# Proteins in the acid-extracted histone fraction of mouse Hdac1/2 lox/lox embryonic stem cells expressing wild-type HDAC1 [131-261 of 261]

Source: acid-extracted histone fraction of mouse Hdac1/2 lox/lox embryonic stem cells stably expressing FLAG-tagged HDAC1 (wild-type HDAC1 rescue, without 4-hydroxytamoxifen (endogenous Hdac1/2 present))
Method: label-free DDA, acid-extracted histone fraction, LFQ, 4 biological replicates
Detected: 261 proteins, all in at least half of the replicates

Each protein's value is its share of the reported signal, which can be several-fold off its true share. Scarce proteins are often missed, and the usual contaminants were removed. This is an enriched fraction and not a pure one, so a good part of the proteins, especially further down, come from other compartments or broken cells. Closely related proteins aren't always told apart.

Heterogeneous nuclear ribonucleoproteins A2/B1 (Hnrnpa2b1): 620 ppm, detected in 3 of 4, known location: nucleus and nucleoplasm; Exportin-2 (Cse1l): 610 ppm, known location: cytoplasm and nucleus; DNA mismatch repair protein Msh6 (Msh6): 600 ppm, known location: nucleus and chromosome; Nuclear pore complex protein Nup107 (Nup107): 570 ppm, known location: nucleus and nuclear pore complex; Endoplasmic reticulum chaperone BiP (Hspa5): 570 ppm, known location: endoplasmic reticulum and melanosome; Serpin H1 (Serpinh1): 560 ppm, detected in 3 of 4, known location: endoplasmic reticulum; Interleukin enhancer-binding factor 3 (Ilf3): 560 ppm, known location: nucleus and nucleolus; Ataxin-2-like protein (Atxn2l): 550 ppm, detected in 3 of 4, known location: membrane and cytoplasm; Nidogen-1 (Nid1): 530 ppm, known location: secreted and extracellular space; Phosphoserine aminotransferase (Psat1): 520 ppm, detected in 3 of 4; Fascin (Fscn1): 520 ppm, detected in 2 of 4, known location: cytoplasm and cytosol; Non-POU domain-containing octamer-binding protein (Nono): 500 ppm, known location: nucleus and nucleolus; RNA-binding protein 34 (Rbm34): 490 ppm, known location: nucleus and nucleolus; Heterogeneous nuclear ribonucleoprotein U (Hnrnpu): 490 ppm, known location: nucleus and chromosome; Puromycin-sensitive aminopeptidase (Npepps): 470 ppm, known location: cytoplasm and cytosol; Ubiquitin-conjugating enzyme E2 variant 1 (Ube2v1): 440 ppm, known location: nucleus; Pre-mRNA-splicing regulator WTAP (Wtap): 440 ppm, known location: nucleus and nucleoplasm; Isoleucine--tRNA ligase, cytoplasmic (Iars1): 430 ppm, detected in 3 of 4, known location: cytoplasm and cytosol; Nuclear pore complex protein Nup155 (Nup155): 420 ppm, known location: nucleus and nuclear pore complex; Laminin subunit beta-1 (Lamb1): 410 ppm, known location: secreted and extracellular space; Basement membrane-specific heparan sulfate proteoglycan core protein (Hspg2): 400 ppm, known location: secreted and extracellular space.
Lysine-rich nucleolar protein 1 (Knop1): 400 ppm, known location: nucleus and nucleolus; Transitional endoplasmic reticulum ATPase (Vcp): 400 ppm, detected in 3 of 4, known location: cytoplasm and cytosol; Prolyl endopeptidase (Prep): 360 ppm, known location: cytoplasm; V-type proton ATPase catalytic subunit A (Atp6v1a): 350 ppm, known location: cytoplasm and cytosol; Protein canopy homolog 2 (Cnpy2): 340 ppm, known location: endoplasmic reticulum; 26S proteasome non-ATPase regulatory subunit 6 (Psmd6): 340 ppm; 14-3-3 protein eta (Ywhah): 340 ppm, detected in 3 of 4, known location: cytoplasm; Thimet oligopeptidase (Thop1): 340 ppm, detected in 3 of 4, known location: cytoplasm; CYFIP-related Rac1 interactor B (Cyrib): 340 ppm, known location: membrane and mitochondrion; Dolichyl-diphosphooligosaccharide--protein glycosyltransferase 48 kDa subunit (Ddost): 340 ppm, known location: endoplasmic reticulum; C-terminal-binding protein 1 (Ctbp1/Ctbp2): 330 ppm, detected in 2 of 4, known location: cytoplasm and nucleus; SRSF protein kinase 1 (Srpk1): 330 ppm, known location: cytoplasm and nucleus; Ras-related protein Rab-6A (Rab6a/Rab6b/Rab39a): 320 ppm, detected in 3 of 4, known location: Golgi and cytoplasmic vesicle; Uridine phosphorylase 1 (Upp1): 320 ppm, detected in 2 of 4; Ras-related protein Rab-5A (Rab5a): 320 ppm, known location: cell membrane and early endosome membrane; Coronin-1C (Coro1c): 310 ppm, detected in 2 of 4, known location: cell membrane and cell projection; Collagen alpha-1(XVIII) chain (Col18a1): 310 ppm, known location: secreted and extracellular space; Probable ATP-dependent RNA helicase DDX6 (Ddx6): 300 ppm, detected in 3 of 4, known location: cytoplasm and p-body; LINE-1 retrotransposable element ORF1 protein (Lire1): 300 ppm, detected in 2 of 4, known location: nucleus and nucleolus; Fatty acid synthase (Fasn): 290 ppm, known location: cytoplasm and melanosome; Eukaryotic translation initiation factor 3 subunit B (Eif3b): 290 ppm, detected in 3 of 4, known location: cytoplasm and stress granule.
Ataxin-2 (Atxn2): 280 ppm, known location: cytoplasm; Zinc finger protein 219 (Znf219): 280 ppm, known location: nucleus; Nuclear valosin-containing protein-like (Nvl): 280 ppm, detected in 3 of 4, known location: nucleus and nucleolus; MISP family member 3 (Misp3): 270 ppm; Catenin alpha-1 (Ctnna1): 270 ppm, known location: cytoplasm and cytoskeleton; Elongin-B (Elob): 260 ppm, known location: nucleus; Activator of 90 kDa heat shock protein ATPase homolog 1 (Ahsa1): 260 ppm, detected in 2 of 4, known location: cytoplasm and cytosol; DNA-directed RNA polymerase I subunit RPA34 (Polr1g): 250 ppm, known location: nucleus and nucleolus; Proteasome subunit alpha type-1 (Psma1): 250 ppm, detected in 2 of 4, known location: cytoplasm and nucleus; WD repeat-containing protein 43 (Wdr43): 250 ppm, detected in 2 of 4, known location: nucleus and nucleolus; Aspartyl aminopeptidase (Dnpep): 240 ppm, detected in 2 of 4, known location: cytoplasm; Glutamine--fructose-6-phosphate aminotransferase [isomerizing] 2 (Gfpt2): 240 ppm; Laminin subunit beta-2 (Lamb2): 240 ppm, known location: secreted and extracellular space; Aspartate--tRNA ligase, cytoplasmic (Dars1): 240 ppm, detected in 2 of 4, known location: cytoplasm; Vesicle-trafficking protein SEC22b (Sec22b): 230 ppm, known location: endoplasmic reticulum and Golgi; Valine--tRNA ligase (Vars1): 230 ppm, detected in 3 of 4; Nucleoprotein TPR (Tpr): 220 ppm, detected in 3 of 4, known location: nucleus and nuclear pore complex; Proteasome subunit beta type-5 (Psmb5): 220 ppm, known location: cytoplasm and nucleus; Metastasis-associated protein MTA2 (Mta2): 220 ppm, known location: nucleus; Leucine--tRNA ligase, cytoplasmic (Lars1): 220 ppm, known location: cytoplasm; ELAV-like protein 2 (Elavl2): 220 ppm.
ATP-citrate synthase (Acly): 210 ppm, detected in 3 of 4, known location: cytoplasm and cytosol; Spectrin beta chain (Sptbn2): 210 ppm; Delta-1-pyrroline-5-carboxylate synthase (Aldh18a1): 210 ppm, known location: mitochondrion; Cleavage stimulation factor subunit 2 (Cstf2): 200 ppm, detected in 2 of 4, known location: nucleus; Mitochondrial import inner membrane translocase subunit TIM50 (Timm50): 200 ppm, known location: mitochondrion; DNA-binding protein RFX2 (Rfx2/Rfx3): 200 ppm, detected in 3 of 4, known location: nucleus and cytoplasm; Vacuolar protein sorting-associated protein 35 (Vps35): 200 ppm, detected in 2 of 4, known location: cytoplasm and membrane; RNA-binding protein 14 (Rbm14): 190 ppm, known location: nucleus and nucleolus; NSFL1 cofactor p47 (Nsfl1c): 190 ppm, detected in 3 of 4, known location: nucleus and Golgi; Cytoplasmic dynein 1 heavy chain 1 (Dync1h1): 190 ppm, detected in 3 of 4, known location: cytoplasm and cytoskeleton; 26S proteasome non-ATPase regulatory subunit 1 (Psmd1): 190 ppm, detected in 3 of 4; Heterogeneous nuclear ribonucleoprotein M (Hnrnpm): 190 ppm, detected in 2 of 4, known location: nucleus; Importin-7 (Ipo7): 180 ppm, detected in 2 of 4, known location: cytoplasm and nucleus; DNA replication licensing factor MCM2 (Mcm2): 180 ppm, known location: nucleus and chromosome; Nucleolar transcription factor 1 (Ubtf): 180 ppm, detected in 3 of 4, known location: nucleus and nucleolus; Ubiquitin carboxyl-terminal hydrolase 14 (Usp14): 180 ppm, detected in 3 of 4, known location: cytoplasm and cell membrane; Stomatin-like protein 2, mitochondrial (Stoml2): 170 ppm, known location: cell membrane and mitochondrion; Ubiquitin conjugation factor E4 B (Ube4b): 170 ppm, detected in 2 of 4, known location: cytoplasm and nucleus; E3 ubiquitin-protein ligase NEDD4 (Nedd4): 160 ppm, detected in 3 of 4, known location: cytoplasm and nucleus; NADH-ubiquinone oxidoreductase 75 kDa subunit, mitochondrial (Ndufs1): 160 ppm, known location: mitochondrion; Host cell factor 1 (Hcfc1): 160 ppm, detected in 3 of 4, known location: nucleus and cytoplasm.
Electrogenic aspartate/glutamate antiporter SLC25A13, mitochondrial (Slc25a13): 160 ppm, detected in 2 of 4, known location: mitochondrion; Protein cordon-bleu (Cobl): 150 ppm, detected in 3 of 4, known location: cell membrane and cytoplasm; 26S proteasome non-ATPase regulatory subunit 8 (Psmd8): 150 ppm, detected in 2 of 4; 40S small subunit processome assembly factor 1 (Fsaf1): 150 ppm, known location: chromosome and nucleus; AT-rich interactive domain-containing protein 1A (Arid1a): 150 ppm, detected in 2 of 4, known location: nucleus; Ras GTPase-activating-like protein IQGAP1 (Iqgap1): 150 ppm, known location: cell membrane and nucleus; Sister chromatid cohesion protein PDS5 homolog A (Pds5a): 140 ppm, known location: nucleus; DnaJ homolog subfamily C member 7 (Dnajc7): 140 ppm, detected in 2 of 4, known location: cytoplasm and nucleus; Microtubule-actin cross-linking factor 1, isoforms 1/2/3/4 (Macf1): 140 ppm, known location: cytoplasm and cytoskeleton; La-related protein 1 (Larp1): 140 ppm, detected in 3 of 4, known location: cytoplasm and cytoplasmic granule; Pyruvate dehydrogenase E1 component subunit alpha, somatic form, mitochondrial (Pdha1): 140 ppm, detected in 2 of 4, known location: mitochondrion; Adenylosuccinate synthetase isozyme 2 (Adss2): 140 ppm, detected in 3 of 4, known location: cytoplasm and mitochondrion; Fibronectin (Fn1): 140 ppm, detected in 3 of 4, known location: secreted and extracellular space; Mitogen-activated protein kinase 3 (Mapk3): 130 ppm, known location: cytoplasm and nucleus; Actin-related protein 3 (Actr3): 130 ppm, known location: cytoplasm and cytoskeleton; Cyclic AMP-dependent transcription factor ATF-2 (Atf2): 130 ppm, detected in 3 of 4, known location: nucleus and cytoplasm; Telomere-associated protein RIF1 (Rif1): 120 ppm, known location: nucleus and chromosome; Vinculin (Vcl): 120 ppm, detected in 2 of 4, known location: cell membrane and cell junction; Ubiquilin-4 (Ubqln4): 120 ppm, known location: nucleus and cytoplasm; mRNA cap guanine-N(7) methyltransferase (Rnmt): 120 ppm, detected in 3 of 4, known location: nucleus; Histone deacetylase complex subunit SAP130 (Sap130): 120 ppm, detected in 2 of 4, known location: nucleus.
Vasodilator-stimulated phosphoprotein (Vasp): 110 ppm, detected in 3 of 4, known location: cytoplasm and cytoskeleton; H/ACA ribonucleoprotein complex subunit DKC1 (Dkc1): 110 ppm, detected in 2 of 4, known location: nucleus and nucleolus; Bystin (Bysl): 110 ppm, known location: cytoplasm and nucleus; EF-hand domain-containing protein D2 (Efhd2): 110 ppm, known location: membrane raft; N-alpha-acetyltransferase 15, NatA auxiliary subunit (Naa15): 100 ppm, detected in 2 of 4, known location: cytoplasm and nucleus; Large proline-rich protein BAG6 (Bag6): 100 ppm, detected in 3 of 4, known location: cytoplasm and cytosol; HIRA-interacting protein 3 (Hirip3): 100 ppm, known location: nucleus; Stalled ribosome sensor GCN1 (Gcn1): 97 ppm, detected in 2 of 4, known location: cytoplasm; RNA cytosine C(5)-methyltransferase NSUN2 (Nsun2): 91 ppm, known location: nucleus and nucleolus; Nuclear inhibitor of protein phosphatase 1 (Ppp1r8): 84 ppm, detected in 3 of 4, known location: nucleus; Leukocyte receptor cluster member 1 homolog (Leng1): 84 ppm, detected in 3 of 4; Galactokinase (Galk1): 83 ppm, detected in 2 of 4; Kinesin-like protein KIFC1 (Kifc1): 83 ppm, detected in 3 of 4, known location: nucleus and cytoplasm; Proteasome subunit alpha type-6 (Psma6): 82 ppm, detected in 2 of 4, known location: cytoplasm and nucleus; ATP-dependent RNA helicase DDX51 (Ddx51): 79 ppm, known location: nucleus and nucleolus; Eukaryotic translation initiation factor 3 subunit A (Eif3a): 78 ppm, detected in 3 of 4, known location: cytoplasm and cytoskeleton; Agrin (Agrn): 71 ppm, known location: synapse and cell membrane; Nucleoporin NDC1 (Ndc1): 70 ppm, detected in 2 of 4, known location: nucleus and nuclear pore complex; Dipeptidyl peptidase 3 (Dpp3): 65 ppm, detected in 2 of 4, known location: cytoplasm and cytosol; Spermatogenesis-associated serine-rich protein 2 (Spats2): 64 ppm, detected in 2 of 4, known location: cytoplasm; tRNA (guanosine(18)-2'-O)-methyltransferase TARBP1 (Tarbp1): 55 ppm, detected in 3 of 4.
Death-inducer obliterator 1 (Dido1): 47 ppm, known location: cytoplasm and nucleus; Septin-2 (Septin2): 33 ppm, detected in 2 of 4, known location: cytoplasm and cytoskeleton; Putative hydrolase DDAH2 (Ddah2): 29 ppm, detected in 2 of 4, known location: cytoplasm and mitochondrion; Drebrin-like protein (Dbnl): 27 ppm, detected in 2 of 4, known location: cytoplasm and cytoskeleton; E3 ubiquitin-protein ligase TRIP12 (Trip12): 22 ppm, detected in 2 of 4, known location: nucleus and nucleoplasm.